## GCNT4 (Beta-1,3-galactosyl-O-glycosyl-glycoprotein beta-1,6-N-acetylglucosaminyltransferase 4), Homo sapiens

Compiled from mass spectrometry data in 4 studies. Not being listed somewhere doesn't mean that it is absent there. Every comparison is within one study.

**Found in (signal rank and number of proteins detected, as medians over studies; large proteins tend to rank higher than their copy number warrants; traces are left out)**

- jejunal enterocytes; no. 4300 of 6200 (1 study)

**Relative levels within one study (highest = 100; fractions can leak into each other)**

- KARPAS-45 cells 100, A3 cells 18, NALL-1 cells 10, TALL-104 cells 9, down to ALL-PO cells 6

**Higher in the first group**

- human jejunal enteroids derived from adult stem cells; basal-out suspension culture vs Matrigel culture, both in differentiation medium for 6 days: quantified only in Basal-out enteroids (n=4)

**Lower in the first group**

- human SH-SY5Y neuroblastoma cells; differentiation for 10 days vs undifferentiated, wild type: quantified only in WT undifferentiated (n=3)

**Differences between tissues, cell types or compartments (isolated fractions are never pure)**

- Homo sapiens CD4+ T cells; membrane/organelle fraction vs cytosol, resting cells: 4.8-fold higher (n=3)